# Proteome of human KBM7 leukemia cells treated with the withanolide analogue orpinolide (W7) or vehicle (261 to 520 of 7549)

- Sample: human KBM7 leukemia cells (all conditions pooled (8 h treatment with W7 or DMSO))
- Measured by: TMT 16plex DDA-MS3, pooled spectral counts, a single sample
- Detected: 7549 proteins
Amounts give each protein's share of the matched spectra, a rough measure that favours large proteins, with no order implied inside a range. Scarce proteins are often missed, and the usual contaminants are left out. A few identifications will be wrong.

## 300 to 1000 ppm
- ABCF1 – ATP-binding cassette sub-family F member 1
- ACAA2 – 3-ketoacyl-CoA thiolase, mitochondrial
- ACACA – Acetyl-CoA carboxylase 1
- ACIN1 – Apoptotic chromatin condensation inducer in the nucleus
- ACO2 – Aconitate hydratase, mitochondrial
- ACSL4 – Long-chain-fatty-acid--CoA ligase 4
- AFDN – Afadin
- AHSA1 – Activator of 90 kDa heat shock protein ATPase homolog 1
- AIFM1 – Apoptosis-inducing factor 1, mitochondrial
- AK2 – Adenylate kinase 2, mitochondrial
- AKAP13 – A-kinase anchor protein 13
- ALDH18A1 – Delta-1-pyrroline-5-carboxylate synthase
- ALDOC – Fructose-bisphosphate aldolase C
- ANP32A – Acidic leucine-rich nuclear phosphoprotein 32 family member A
- ANXA6 – Annexin A6
- AP1B1 – AP-1 complex subunit beta-1
- AP2A1 – AP-2 complex subunit alpha-1
- ARCN1 – Coatomer subunit delta
- ARHGDIB – Rho GDP-dissociation inhibitor 2
- ARID1A – AT-rich interactive domain-containing protein 1A
- ATAD2 – ATPase family AAA domain-containing protein 2
- ATP6V1A – V-type proton ATPase catalytic subunit A
- ATP6V1B2 – V-type proton ATPase subunit B, brain isoform
- ATXN2L – Ataxin-2-like protein
- BAZ1B – Tyrosine-protein kinase BAZ1B
- BCAP31 – B-cell receptor-associated protein 31
- BCLAF1 – Bcl-2-associated transcription factor 1
- BPTF – Nucleosome-remodeling factor subunit BPTF
- BTF3 – Transcription factor BTF3
- CAPZA1 – F-actin-capping protein subunit alpha-1
- CAPZB – F-actin-capping protein subunit beta
- CAT – Catalase
- CENPE – Centromere-associated protein E
- CHD7 – Chromodomain-helicase-DNA-binding protein 7
- CKB – Creatine kinase B-type
- CLUH – Clustered mitochondria protein homolog
- CNOT1 – CCR4-NOT transcription complex subunit 1
- COPG1 – Coatomer subunit gamma-1
- CORO1A – Coronin-1A
- CPT1A – Carnitine O-palmitoyltransferase 1, liver isoform
- CS – Citrate synthase, mitochondrial
- CTCF – Transcriptional repressor CTCF
- DBN1 – Drebrin
- DCTN1 – Dynactin subunit 1
- DDX1 – ATP-dependent RNA helicase DDX1
- DDX23 – Probable ATP-dependent RNA helicase DDX23
- DDX42 – ATP-dependent RNA helicase DDX42
- DDX46 – Probable ATP-dependent RNA helicase DDX46
- DDX5 – Probable ATP-dependent RNA helicase DDX5
- DDX6 – Probable ATP-dependent RNA helicase DDX6
- DNAJA1 – DnaJ homolog subfamily A member 1
- DNAJC7 – DnaJ homolog subfamily C member 7
- DNM1L – Dynamin-1-like protein
- DOCK8 – Dedicator of cytokinesis protein 8
- DPP3 – Dipeptidyl peptidase 3
- EEA1 – Early endosome antigen 1
- EEF1D – Elongation factor 1-delta
- EIF2S1 – Eukaryotic translation initiation factor 2 subunit 1
- EIF2S2 – Eukaryotic translation initiation factor 2 subunit 2
- EIF3D – Eukaryotic translation initiation factor 3 subunit D
- EIF4A3 – Eukaryotic initiation factor 4A-III
- EIF4B – Eukaryotic translation initiation factor 4B
- EIF4G2 – Eukaryotic translation initiation factor 4 gamma 2
- EIF5A – Eukaryotic translation initiation factor 5A-1
- EIF5B – Eukaryotic translation initiation factor 5B
- EPB41L2 – Band 4.1-like protein 2
- EZR – Ezrin
- FABP5 – Fatty acid-binding protein 5
- FBL – rRNA 2'-O-methyltransferase fibrillarin
- FH – Fumarate hydratase, mitochondrial
- FKBP5 – Peptidyl-prolyl cis-trans isomerase FKBP5
- FUBP1 – Far upstream element-binding protein 1
- FXR1 – RNA-binding protein FXR1
- G3BP1 – Ras GTPase-activating protein-binding protein 1
- GARS1 – Glycine--tRNA ligase
- GART – Trifunctional purine biosynthetic protein adenosine-3
- GLUD1 – Glutamate dehydrogenase 1, mitochondrial
- GOLGA3 – Golgin subfamily A member 3
- GOLGA4 – Golgin subfamily A member 4
- GTF3C1 – General transcription factor 3C polypeptide 1
- H2AC20 – Histone H2A type 2-C
- HADHA – Trifunctional enzyme subunit alpha, mitochondrial
- HADHB – Trifunctional enzyme subunit beta, mitochondrial
- HCFC1 – Host cell factor 1
- HDGF – Hepatoma-derived growth factor
- HECTD1 – E3 ubiquitin-protein ligase HECTD1
- HNRNPD – Heterogeneous nuclear ribonucleoprotein D0
- HNRNPH2 – Heterogeneous nuclear ribonucleoprotein H2
- HNRNPH3 – Heterogeneous nuclear ribonucleoprotein H3
- HNRNPUL1 – Heterogeneous nuclear ribonucleoprotein U-like protein 1
- HSD17B10 – 3-hydroxyacyl-CoA dehydrogenase type-2
- HSPA4L – Heat shock 70 kDa protein 4L
- IFI16 – Gamma-interferon-inducible protein 16
- IGF2BP1 – Insulin-like growth factor 2 mRNA-binding protein 1
- IGF2R – Cation-independent mannose-6-phosphate receptor
- ILF2 – Interleukin enhancer-binding factor 2
- IMPDH2 – Inosine-5'-monophosphate dehydrogenase 2
- ITPR2 – Inositol 1,4,5-trisphosphate-gated calcium channel ITPR2
- KARS1 – Lysine--tRNA ligase
- KIF4A – Chromosome-associated kinesin KIF4A
- KPNA2 – Importin subunit alpha-1
- LAP3 – Cytosol aminopeptidase
- LMNA – Prelamin-A/C
- LMNB2 – Lamin-B2
- LRBA – Lipopolysaccharide-responsive and beige-like anchor protein
- LRRFIP1 – Leucine-rich repeat flightless-interacting protein 1
- LUC7L2 – Putative RNA-binding protein Luc7-like 2
- MACROH2A1 – Core histone macro-H2A.1
- MAPRE1 – Microtubule-associated protein RP/EB family member 1
- MARS1 – Methionine--tRNA ligase, cytoplasmic
- MDC1 – Mediator of DNA damage checkpoint protein 1
- MIA3 – Transport and Golgi organization protein 1 homolog
- MTA2 – Metastasis-associated protein MTA2
- MYCBP2 – E3 ubiquitin-protein ligase MYCBP2
- MYL12B – Myosin regulatory light chain 12B
- MYL6 – Myosin light polypeptide 6
- MYO18A – Unconventional myosin-XVIIIa
- MYO9B – Unconventional myosin-IXb
- NAA15 – N-alpha-acetyltransferase 15, NatA auxiliary subunit
- NAT10 – RNA cytidine acetyltransferase
- NCAPD2 – Condensin complex subunit 1
- NCAPG – Condensin complex subunit 3
- NIPBL – Nipped-B-like protein
- NME2 – Nucleoside diphosphate kinase B
- NNT – NAD(P) transhydrogenase, mitochondrial
- NOLC1 – Nucleolar and coiled-body phosphoprotein 1
- NOMO1 – BOS complex subunit NOMO1
- NOP58 – Nucleolar protein 58
- NPEPPS – Puromycin-sensitive aminopeptidase
- NSUN2 – RNA cytosine C(5)-methyltransferase NSUN2
- NUDC – Nuclear migration protein nudC
- NUDCD1 – NudC domain-containing protein 1
- NUP107 – Nuclear pore complex protein Nup107
- NUP153 – Nuclear pore complex protein Nup153
- NUP205 – Nuclear pore complex protein Nup205
- NUP50 – Nuclear pore complex protein Nup50
- NUP93 – Nuclear pore complex protein Nup93
- NUP98 – Nuclear pore complex protein Nup98-Nup96
- OPA1 – Dynamin-like GTPase OPA1, mitochondrial
- P4HA1 – Prolyl 4-hydroxylase subunit alpha-1
- P62158 – Calmodulin
- PAICS – Bifunctional phosphoribosylaminoimidazole carboxylase/phosphoribosylaminoimidazole succinocarboxamide synthetase
- PAK2 – Serine/threonine-protein kinase PAK 2
- PARK7 – Parkinson disease protein 7
- PBRM1 – Protein polybromo-1
- PCNA – Proliferating cell nuclear antigen
- PDCD11 – Protein RRP5 homolog
- PDS5A – Sister chromatid cohesion protein PDS5 homolog A
- PELP1 – Proline-, glutamic acid- and leucine-rich protein 1
- PFKP – ATP-dependent 6-phosphofructokinase, platelet type
- PGD – 6-phosphogluconate dehydrogenase, decarboxylating
- PHB2 – Prohibitin-2
- PHGDH – D-3-phosphoglycerate dehydrogenase
- PLCG2 – 1-phosphatidylinositol 4,5-bisphosphate phosphodiesterase gamma-2
- PNN – Pinin
- POLR2A – DNA-directed RNA polymerase II subunit RPB1
- POLR2B – DNA-directed RNA polymerase II subunit RPB2
- PPA1 – Inorganic pyrophosphatase
- PPP1R12A – Protein phosphatase 1 regulatory subunit 12A
- PPP2R1A – Serine/threonine-protein phosphatase 2A 65 kDa regulatory subunit A alpha isoform
- PPP6R3 – Serine/threonine-protein phosphatase 6 regulatory subunit 3
- PRDX6 – Peroxiredoxin-6
- PRKCSH – Glucosidase 2 subunit beta
- PRPF19 – Pre-mRNA-processing factor 19
- PRPF6 – Pre-mRNA-processing factor 6
- PRPS1 – Ribose-phosphate pyrophosphokinase 1
- PRRC2A – Protein PRRC2A
- PSMA1 – Proteasome subunit alpha type-1
- PSMA2 – Proteasome subunit alpha type-2
- PSMC1 – 26S proteasome regulatory subunit 4
- PSMC3 – 26S proteasome regulatory subunit 6A
- PSMC5 – 26S proteasome regulatory subunit 8
- PSMD2 – 26S proteasome non-ATPase regulatory subunit 2
- PSMD3 – 26S proteasome non-ATPase regulatory subunit 3
- PSME1 – Proteasome activator complex subunit 1
- QARS1 – Glutamine--tRNA ligase
- RAB7A – Ras-related protein Rab-7a
- RBM14 – RNA-binding protein 14
- RBM25 – RNA-binding protein 25
- RBMX – RNA-binding motif protein, X chromosome
- RCC2 – Protein RCC2
- ROCK1 – Rho-associated protein kinase 1
- RPA1 – Replication protein A 70 kDa DNA-binding subunit
- RPL10 – Large ribosomal subunit protein uL16
- RPL10A – Large ribosomal subunit protein uL1
- RPL12 – Large ribosomal subunit protein uL11
- RPL17 – Large ribosomal subunit protein uL22
- RPL23 – Large ribosomal subunit protein uL14
- RPL7A – Large ribosomal subunit protein eL8
- RPL9 – Large ribosomal subunit protein uL6
- RPLP0 – Large ribosomal subunit protein uL10
- RPLP2 – Large ribosomal subunit protein P2
- RPS13 – Small ribosomal subunit protein uS15
- RPS17 – Small ribosomal subunit protein eS17
- RPS19 – Small ribosomal subunit protein eS19
- RPS2 – Small ribosomal subunit protein uS5
- RPS6 – Small ribosomal subunit protein eS6
- RPS9 – Small ribosomal subunit protein uS4
- RRM1 – Ribonucleoside-diphosphate reductase large subunit
- RRP12 – RRP12-like protein
- RTCB – RNA-splicing ligase RtcB homolog
- RUVBL2 – RuvB-like 2
- SAE1 – SUMO-activating enzyme subunit 1
- SAFB – Scaffold attachment factor B1
- SAFB2 – Scaffold attachment factor B2
- SAMSN1 – SAM domain-containing protein SAMSN-1
- SART1 – U4/U6.U5 tri-snRNP-associated protein 1
- SART3 – Spliceosome associated factor 3, U4/U6 recycling protein
- SDHA – Succinate dehydrogenase [ubiquinone] flavoprotein subunit, mitochondrial
- SEC31A – Protein transport protein Sec31A
- SEPTIN7 – Septin-7
- SIN3A – Paired amphipathic helix protein Sin3a
- SLC25A3 – Solute carrier family 25 member 3
- SLC3A2 – Amino acid transporter heavy chain SLC3A2
- SLK – STE20-like serine/threonine-protein kinase
- SMARCA4 – SWI/SNF-related matrix-associated actin-dependent regulator of chromatin subfamily A member 4
- SMARCC2 – SWI/SNF complex subunit SMARCC2
- SMC4 – Structural maintenance of chromosomes protein 4
- SMCHD1 – Structural maintenance of chromosomes flexible hinge domain-containing protein 1
- SON – Protein SON
- SPEN – Msx2-interacting protein
- SRRT – Serrate RNA effector molecule homolog
- SRSF1 – Serine/arginine-rich splicing factor 1
- SSRP1 – FACT complex subunit SSRP1
- STAG2 – Cohesin subunit SA-2
- STK10 – Serine/threonine-protein kinase 10
- SUPT6H – Transcription elongation factor SPT6
- SYNCRIP – Heterogeneous nuclear ribonucleoprotein Q
- SYNE2 – Nesprin-2
- TALDO1 – Transaldolase
- TARS1 – Threonine--tRNA ligase 1, cytoplasmic
- TCEA1 – Transcription elongation factor A protein 1
- TCOF1 – Treacle protein
- THOC2 – THO complex subunit 2
- THRAP3 – Thyroid hormone receptor-associated protein 3
- TOMM70 – Mitochondrial import receptor subunit TOM70
- TRAP1 – Heat shock protein 75 kDa, mitochondrial
- TRIP12 – E3 ubiquitin-protein ligase TRIP12
- TUFM – Elongation factor Tu, mitochondrial
- U2AF2 – Splicing factor U2AF 65 kDa subunit
- UBA2 – SUMO-activating enzyme subunit 2
- UBAP2L – Ubiquitin-associated protein 2-like
- UBE2V2 – Ubiquitin-conjugating enzyme E2 variant 2
- UBR5 – E3 ubiquitin-protein ligase UBR5
- UGGT1 – UDP-glucose:glycoprotein glucosyltransferase 1
- UQCRC2 – Cytochrome b-c1 complex subunit 2, mitochondrial
- USO1 – General vesicular transport factor p115
- USP14 – Ubiquitin carboxyl-terminal hydrolase 14
- USP7 – Ubiquitin carboxyl-terminal hydrolase 7
- USP9X – Ubiquitin carboxyl-terminal hydrolase 9X
- UTRN – Utrophin
- VARS1 – Valine--tRNA ligase
- WDR1 – WD repeat-containing protein 1
- XPO7 – Exportin-7
- XRN2 – 5'-3' exoribonuclease 2
- YARS1 – Tyrosine--tRNA ligase, cytoplasmic
- YLPM1 – YLP motif-containing protein 1
- YWHAB – 14-3-3 protein beta/alpha
- ZC3HAV1 – Zinc finger CCCH-type antiviral protein 1
- ZNF638 – Zinc finger protein 638